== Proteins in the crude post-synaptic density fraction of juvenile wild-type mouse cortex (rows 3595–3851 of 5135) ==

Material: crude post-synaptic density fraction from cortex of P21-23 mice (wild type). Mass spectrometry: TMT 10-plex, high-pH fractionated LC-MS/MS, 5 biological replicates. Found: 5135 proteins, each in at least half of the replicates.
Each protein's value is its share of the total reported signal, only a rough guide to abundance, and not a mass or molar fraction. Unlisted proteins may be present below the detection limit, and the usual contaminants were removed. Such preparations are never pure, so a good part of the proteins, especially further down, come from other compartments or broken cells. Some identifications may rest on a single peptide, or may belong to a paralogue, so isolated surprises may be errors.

3595. Membrane-associated progesterone receptor component 2 (Pgrmc2)  26 ppm
3596. TBC1 domain family member 30 (Tbc1d30)  26 ppm
3597. LIM and senescent cell antigen-like-containing domain protein 1 (Lims1)  26 ppm
3598. Casein kinase I isoform gamma-1 (Csnk1g1)  26 ppm
3599. NAC-alpha domain-containing protein 1 (Nacad)  25 ppm
3600. Segment polarity protein dishevelled homolog DVL-2 (Dvl2)  25 ppm
3601. CCN family member 2 (Ccn2)  25 ppm
3602. S-adenosylmethionine synthase isoform type-2 (Mat2a)  25 ppm
3603. Large ribosomal subunit protein mL38 (Mrpl38)  25 ppm
3604. Protein sel-1 homolog 1 (Sel1l)  25 ppm
3605. G-rich sequence factor 1 (Grsf1)  25 ppm
3606. Thyroid hormone receptor alpha (Thra)  25 ppm
3607. Rab-like protein 3 (Rabl3)  25 ppm
3608. Activated RNA polymerase II transcriptional coactivator p15 (Sub1)  25 ppm
3609. DBIRD complex subunit ZNF326 (Znf326)  25 ppm
3610. Kinesin-associated protein 3 (Kifap3)  25 ppm
3611. Serine/threonine-protein kinase VRK1 (Vrk1)  25 ppm
3612. Centrosomal protein POC5 (Poc5)  25 ppm
3613. Autophagy-related protein 2 homolog A (Atg2a)  25 ppm
3614. Osteopetrosis-associated transmembrane protein 1 (Ostm1)  25 ppm
3615. Netrin receptor UNC5D (Unc5d)  25 ppm
3616. WASH complex subunit 4 (Washc4)  25 ppm
3617. Hsp90 co-chaperone Cdc37 (Cdc37)  25 ppm
3618. Eukaryotic translation initiation factor 5A-1 (Eif5a)  25 ppm
3619. BolA-like protein 2 (Bola2)  25 ppm
3620. Anaphase-promoting complex subunit 1 (Anapc1)  25 ppm
3621. Uncharacterized protein KIAA0930 homolog (Q3UE31)  25 ppm
3622. Renin receptor (Atp6ap2)  25 ppm
3623. Dolichyl-diphosphooligosaccharide--protein glycosyltransferase subunit DAD1 (Dad1)  25 ppm
3624. Inactive tyrosine-protein kinase PRAG1 (Prag1)  25 ppm
3625. Tyrosine-protein kinase Lyn (Lyn)  25 ppm
3626. Zinc finger protein 706 (Znf706)  25 ppm
3627. Leukocyte surface antigen CD47 (Cd47)  25 ppm
3628. Mothers against decapentaplegic homolog 1 (Smad1)  25 ppm
3629. Exosome complex exonuclease RRP44 (Dis3)  25 ppm
3630. Neuroligin 4-like (Nlgn4l)  25 ppm
3631. Ectoderm-neural cortex protein 1 (Enc1)  25 ppm
3632. BTB/POZ domain-containing protein 10 (Btbd10)  25 ppm
3633. Xylosyltransferase 1 (Xylt1)  25 ppm
3634. (Lyso)-N-acylphosphatidylethanolamine lipase (Abhd4)  25 ppm
3635. Serine/threonine-protein phosphatase 2B catalytic subunit gamma isoform (Ppp3cc)  25 ppm
3636. 85/88 kDa calcium-independent phospholipase A2 (Pla2g6)  25 ppm
3637. Mitochondrial import receptor subunit TOM40B (Tomm40l)  25 ppm
3638. Inner nuclear membrane protein Man1 (Lemd3)  25 ppm
3639. Guanine nucleotide exchange factor VAV3 (Vav3)  24 ppm
3640. Leucine-rich repeat and fibronectin type-III domain-containing protein 5 (Lrfn5)  24 ppm
3641. Methionine aminopeptidase 1 (Metap1)  24 ppm
3642. Kelch-like protein 26 (Klhl26)  24 ppm
3643. Tetratricopeptide repeat protein 39B (Ttc39b)  24 ppm
3644. Lysosome-associated membrane glycoprotein 2 (Lamp2)  24 ppm
3645. ATP-binding cassette sub-family C member 3 (Abcc3)  24 ppm
3646. Octanoyl-[acyl-carrier-protein]:protein N-octanoyltransferase LIPT2, mitochondrial (Lipt2)  24 ppm
3647. Phospholipase DDHD1 (Ddhd1)  24 ppm
3648. Anoctamin-10 (Ano10)  24 ppm
3649. WD repeat domain phosphoinositide-interacting protein 3 (Wdr45b)  24 ppm
3650. Ubiquitin-conjugating enzyme E2 D1 (Ube2d1)  24 ppm
3651. Muscarinic acetylcholine receptor M1 (Chrm1)  24 ppm
3652. Ubiquitin-conjugating enzyme E2 D2 (Ube2d2)  24 ppm
3653. Protein strawberry notch homolog 1 (Sbno1)  24 ppm
3654. Zinc finger protein 385A (Znf385a)  24 ppm
3655. E3 ubiquitin-protein ligase RNF14 (Rnf14)  24 ppm
3656. Transmembrane anterior posterior transformation protein 1 (Tapt1)  24 ppm
3657. Short transient receptor potential channel 5 (Trpc5)  24 ppm
3658. Protein S100-A13 (S100a13)  24 ppm
3659. Nicastrin (Ncstn)  24 ppm
3660. Sorting nexin-9 (Snx9)  24 ppm
3661. SWI/SNF-related matrix-associated actin-dependent regulator of chromatin subfamily A member 2 (Smarca2)  24 ppm
3662. Neuropilin-1 (Nrp1)  24 ppm
3663. Cyclin-dependent kinase 5 activator 1 (Cdk5r1)  24 ppm
3664. Calcineurin B homologous protein 1 (Chp1)  24 ppm
3665. Copine-1 (Cpne1)  24 ppm
3666. SWI/SNF-related matrix-associated actin-dependent regulator of chromatin subfamily A-like protein 1 (Smarcal1)  24 ppm
3667. Transforming growth factor-beta receptor-associated protein 1 (Tgfbrap1)  24 ppm
3668. DDB1- and CUL4-associated factor 8 (Dcaf8)  24 ppm
3669. cAMP-responsive element modulator (Crem)  24 ppm
3670. Sulfhydryl oxidase 2 (Qsox2)  24 ppm
3671. Spondin-1 (Spon1)  24 ppm
3672. Small ribosomal subunit protein uS7m (Mrps7)  24 ppm
3673. T-complex protein 11-like protein 1 (Tcp11l1)  24 ppm
3674. Protein DOP1B (Dop1b)  24 ppm
3675. NPC intracellular cholesterol transporter 1 (Npc1)  24 ppm
3676. PAT complex subunit CCDC47 (Ccdc47)  24 ppm
3677. Heat shock protein beta-8 (Hspb8)  24 ppm
3678. Potassium channel subfamily T member 1 (Kcnt1)  24 ppm
3679. RNA polymerase II-associated protein 3 (Rpap3)  24 ppm
3680. Catalase (Cat)  24 ppm
3681. Mitochondrial import inner membrane translocase subunit Tim21 (Timm21)  24 ppm
3682. Phosphatidylinositol 4,5-bisphosphate 3-kinase catalytic subunit alpha isoform (Pik3ca)  24 ppm
3683. 26S proteasome non-ATPase regulatory subunit 7 (Psmd7)  24 ppm
3684. YLP motif-containing protein 1 (Ylpm1)  23 ppm
3685. Band 3 anion transport protein (Slc4a1)  23 ppm
3686. ATP-dependent RNA helicase DDX3Y (Ddx3y)  23 ppm
3687. SH3 domain-containing protein 19 (Sh3d19)  23 ppm
3688. Spermatid perinuclear RNA-binding protein (Strbp)  23 ppm
3689. Oxaloacetate tautomerase Fahd2a, mitochondrial (Fahd2a)  23 ppm
3690. Potassium voltage-gated channel subfamily A member 3 (Kcna3)  23 ppm
3691. Dual specificity testis-specific protein kinase 1 (Tesk1)  23 ppm
3692. RUN domain-containing protein 3A (Rundc3a)  23 ppm
3693. Cytoplasmic polyadenylation element-binding protein 4 (Cpeb4)  23 ppm
3694. Pleckstrin homology domain-containing family D member 1 (Plekhd1)  23 ppm
3695. Platelet-derived growth factor receptor alpha (Pdgfra)  23 ppm
3696. Interleukin enhancer-binding factor 2 (Ilf2)  23 ppm
3697. DNA-directed RNA polymerase II subunit RPB3 (Polr2c)  23 ppm
3698. RELT-like protein 1 (Rell1)  23 ppm
3699. N-acetylglucosamine-1-phosphotransferase subunits alpha/beta (Gnptab)  23 ppm
3700. Adenylate cyclase type 6 (Adcy6)  23 ppm
3701. Unconventional myosin-If (Myo1f)  23 ppm
3702. Tropomodulin-3 (Tmod3)  23 ppm
3703. Mitochondrial Rho GTPase 2 (Rhot2)  23 ppm
3704. Band 4.1-like protein 4B (Epb41l4b)  23 ppm
3705. cAMP-regulated phosphoprotein 21 (Arpp21)  23 ppm
3706. Na(+)/H(+) exchange regulatory cofactor NHE-RF2 (Nherf2)  23 ppm
3707. FERM domain-containing protein 4B (Frmd4b)  23 ppm
3708. La-related protein 4 (Larp4)  23 ppm
3709. Syntabulin (Sybu)  23 ppm
3710. Contactin-5 (Cntn5)  23 ppm
3711. rRNA 2'-O-methyltransferase fibrillarin (Fbl)  23 ppm
3712. Reticulon-4 receptor-like 2 (Rtn4rl2)  23 ppm
3713. Translin-associated protein X (Tsnax)  23 ppm
3714. Chromodomain-helicase-DNA-binding protein 4 (Chd4)  23 ppm
3715. E3 ubiquitin-protein ligase MGRN1 (Mgrn1)  23 ppm
3716. GTP-binding protein Di-Ras1 (Diras1)  23 ppm
3717. Tubulin-specific chaperone cofactor E-like protein (Tbcel)  23 ppm
3718. Intraflagellar transport protein 22 homolog (Ift22)  23 ppm
3719. E3 ubiquitin-protein ligase RNF213 (Rnf213)  23 ppm
3720. CCA tRNA nucleotidyltransferase 1, mitochondrial (Trnt1)  23 ppm
3721. Heat shock 70 kDa protein 14 (Hspa14)  23 ppm
3722. Cytokine-like nuclear factor N-PAC (Glyr1)  23 ppm
3723. Oxysterol-binding protein 2 (Osbp2)  23 ppm
3724. Glycerol-3-phosphate phosphatase (Pgp)  23 ppm
3725. Forkhead box protein G1 (Foxg1)  23 ppm
3726. Elongator complex protein 6 (Elp6)  22 ppm
3727. Centriolar satellite-associated tubulin polyglutamylase complex regulator 1 (Cstpp1)  22 ppm
3728. Activating signal cointegrator 1 complex subunit 1 (Ascc1)  22 ppm
3729. Protein DEK (Dek)  22 ppm
3730. Histone H1.1 (H1-1)  22 ppm
3731. Anillin (Anln)  22 ppm
3732. Nuclear pore complex protein Nup133 (Nup133)  22 ppm
3733. WASH complex subunit 1 (Washc1)  22 ppm
3734. Atypical kinase COQ8A, mitochondrial (Coq8a)  22 ppm
3735. Sodium-dependent dopamine transporter (Slc6a3)  22 ppm
3736. Tyrosine-protein phosphatase non-receptor type 4 (Ptpn4)  22 ppm
3737. WD repeat-containing protein 81 (Wdr81)  22 ppm
3738. Trans-Golgi network integral membrane protein 1 (Tgoln1)  22 ppm
3739. Intraflagellar transport protein 81 homolog (Ift81)  22 ppm
3740. Deoxyguanosine kinase, mitochondrial (Dguok)  22 ppm
3741. Guanine nucleotide-binding protein-like 3-like protein (Gnl3l)  22 ppm
3742. E3 ubiquitin-protein ligase ARIH1 (Arih1)  22 ppm
3743. Rab-3A-interacting protein (Rab3ip)  22 ppm
3744. Phospholipid-transporting ATPase ABCA3 (Abca3)  22 ppm
3745. Arf-GAP with dual PH domain-containing protein 2 (Adap2)  22 ppm
3746. Unconventional myosin-X (Myo10)  22 ppm
3747. WD repeat-containing protein 44 (Wdr44)  22 ppm
3748. Docking protein 5 (Dok5)  22 ppm
3749. Mitochondrial import inner membrane translocase subunit Tim10 B (Timm10b)  22 ppm
3750. Secretory carrier-associated membrane protein 3 (Scamp3)  22 ppm
3751. Delta-1-pyrroline-5-carboxylate dehydrogenase, mitochondrial (Aldh4a1)  22 ppm
3752. Protein phosphatase 1E (Ppm1e)  22 ppm
3753. Cytoplasmic polyadenylation element-binding protein 2 (Cpeb2)  22 ppm
3754. Transmembrane protein 230 (Tmem230)  22 ppm
3755. Arf-GAP with Rho-GAP domain, ANK repeat and PH domain-containing protein 1 (Arap1)  22 ppm
3756. Putative hydrolase DDAH2 (Ddah2)  22 ppm
3757. Peptidyl-tRNA hydrolase 2, mitochondrial (Ptrh2)  22 ppm
3758. Nucleolar protein 56 (Nop56)  22 ppm
3759. Bone marrow stromal antigen 2 (Bst2)  22 ppm
3760. Elongator complex protein 2 (Elp2)  22 ppm
3761. Rho family-interacting cell polarization regulator 2 (Ripor2)  22 ppm
3762. NIPA-like protein 3 (Nipal3)  22 ppm
3763. Cerebral cavernous malformations protein 2 homolog (Ccm2)  22 ppm
3764. Major vault protein (Mvp)  22 ppm
3765. Endoribonuclease YbeY (Ybey)  22 ppm
3766. Signal peptidase complex catalytic subunit SEC11A (Sec11a)  22 ppm
3767. 1-acyl-sn-glycerol-3-phosphate acyltransferase alpha (Agpat1)  22 ppm
3768. Dolichyl-diphosphooligosaccharide--protein glycosyltransferase subunit STT3B (Stt3b)  22 ppm
3769. Gamma-tubulin complex component 6 (Tubgcp6)  22 ppm
3770. Serine/threonine-protein kinase STK11 (Stk11)  22 ppm
3771. SH3 domain-binding protein 1 (Sh3bp1)  21 ppm
3772. Serine/threonine-protein kinase WNK3 (Wnk3)  21 ppm
3773. Chondroitin sulfate synthase 3 (Chsy3)  21 ppm
3774. Trafficking protein particle complex subunit 1 (Trappc1)  21 ppm
3775. Heterogeneous nuclear ribonucleoproteins C1/C2 (Hnrnpc)  21 ppm
3776. Acyl-coenzyme A thioesterase 8 (Acot8)  21 ppm
3777. Pro-MCH (Pmch)  21 ppm
3778. Golgi to ER traffic protein 4 homolog (Get4)  21 ppm
3779. Ubiquitin carboxyl-terminal hydrolase isozyme L5 (Uchl5)  21 ppm
3780. Pro-interleukin-16 (Il16)  21 ppm
3781. Zinc finger protein 532 (Znf532)  21 ppm
3782. Partitioning defective 6 homolog alpha (Pard6a)  21 ppm
3783. Leucine-rich repeat neuronal protein 1 (Lrrn1)  21 ppm
3784. Sulfotransferase 4A1 (Sult4a1)  21 ppm
3785. Homeobox protein cut-like 1 (Cux1)  21 ppm
3786. Contactin-associated protein like 5-1 (Cntnap5a)  21 ppm
3787. Phosphatidylinositol 4-kinase beta (Pi4kb)  21 ppm
3788. Leucine-rich repeat and immunoglobulin-like domain-containing nogo receptor-interacting protein 3 (Lingo3)  21 ppm
3789. Small conductance calcium-activated potassium channel protein 3 (Kcnn3)  21 ppm
3790. Telomerase-binding protein EST1A (Smg6)  21 ppm
3791. Programmed cell death protein 10 (Pdcd10)  21 ppm
3792. Dual serine/threonine and tyrosine protein kinase (Dstyk)  21 ppm
3793. Ras-related protein Rab-21 (Rab21)  21 ppm
3794. Autophagy-related protein 16-1 (Atg16l1)  21 ppm
3795. Calpain small subunit 1 (Capns1)  21 ppm
3796. Merlin (Nf2)  21 ppm
3797. Adaptin ear-binding coat-associated protein 2 (Necap2)  21 ppm
3798. Ankyrin repeat domain-containing protein 27 (Ankrd27)  21 ppm
3799. Atlastin-3 (Atl3)  21 ppm
3800. Chromatin target of PRMT1 protein (Chtop)  21 ppm
3801. Transmembrane protein 177 (Tmem177)  21 ppm
3802. U6 snRNA-associated Sm-like protein LSm7 (Lsm7)  21 ppm
3803. Protein unc-13 homolog B (Unc13b)  21 ppm
3804. Golgi reassembly-stacking protein 1 (Gorasp1)  21 ppm
3805. Nectin-1 (Nectin1)  21 ppm
3806. Polyglutamylase complex subunit TTLL1 (Ttll1)  21 ppm
3807. Up-regulator of cell proliferation (Urgcp)  21 ppm
3808. Phagosome assembly factor 1 (Phaf1)  21 ppm
3809. T-cell activation inhibitor, mitochondrial (TCAIM)  21 ppm
3810. Biotin--protein ligase (Hlcs)  21 ppm
3811. Macoilin (Maco1)  21 ppm
3812. Lysophosphatidic acid phosphatase type 6 (Acp6)  21 ppm
3813. Ubiquitin conjugation factor E4 B (Ube4b)  21 ppm
3814. Chromodomain-helicase-DNA-binding protein 5 (Chd5)  21 ppm
3815. V-type proton ATPase subunit G 1 (Atp6v1g1)  21 ppm
3816. DNA excision repair protein ERCC-1 (Ercc1)  21 ppm
3817. Phospholipid phosphatase-related protein type 1 (Plppr1)  21 ppm
3818. OTU domain-containing protein 4 (Otud4)  21 ppm
3819. Beta-1-syntrophin (Sntb1)  21 ppm
3820. Prostaglandin E synthase 2 (Ptges2)  21 ppm
3821. Serine/threonine-protein kinase LMTK1 (Aatk)  21 ppm
3822. Transmembrane protein 43 (Tmem43)  21 ppm
3823. Lateral signaling target protein 2 homolog (Zfyve28)  21 ppm
3824. Mitochondrial import inner membrane translocase subunit Tim29 (Timm29)  21 ppm
3825. Voltage-gated potassium channel KCNC3 (Kcnc3)  21 ppm
3826. Pro-neuregulin-2, membrane-bound isoform (Nrg2)  20 ppm
3827. Calcium/calmodulin-dependent protein kinase type 1B (Pnck)  20 ppm
3828. Protein CLEC16A (Clec16a)  20 ppm
3829. Stathmin-2 (Stmn2)  20 ppm
3830. Synaptosomal-associated protein 23 (Snap23)  20 ppm
3831. RNA-binding protein 4 (Rbm4)  20 ppm
3832. Inositol polyphosphate 1-phosphatase (Inpp1)  20 ppm
3833. FHF complex subunit HOOK-interacting protein 1B (Fhip1b)  20 ppm
3834. Protein O-mannosyl-transferase TMTC1 (Tmtc1)  20 ppm
3835. Rho GTPase-activating protein 12 (Arhgap12)  20 ppm
3836. Coatomer subunit zeta-1 (Copz1)  20 ppm
3837. Tumor necrosis factor alpha-induced protein 3 (Tnfaip3)  20 ppm
3838. TBC1 domain family member 4 (Tbc1d4)  20 ppm
3839. Large ribosomal subunit protein bL34m (Mrpl34)  20 ppm
3840. Peroxisome biogenesis factor 10 (Pex10)  20 ppm
3841. Ly6/PLAUR domain-containing protein 1 (Lypd1)  20 ppm
3842. Mitochondrial S-adenosylmethionine carrier protein (Slc25a26)  20 ppm
3843. AP-3 complex subunit sigma-1 (Ap3s1)  20 ppm
3844. Ras-related protein Rab-9B (Rab9b)  20 ppm
3845. Cyclin-dependent kinase 13 (Cdk13)  20 ppm
3846. Protein ENTREP2 (Entrep2)  20 ppm
3847. Zinc finger CCCH domain-containing protein 18 (Zc3h18)  20 ppm
3848. Transmembrane protein 19 (Tmem19)  20 ppm
3849. Krev interaction trapped protein 1 (Krit1)  20 ppm
3850. Phosphorylase b kinase gamma catalytic chain, liver/testis isoform (Phkg2)  20 ppm
3851. Dynamin-2 (Dnm2)  20 ppm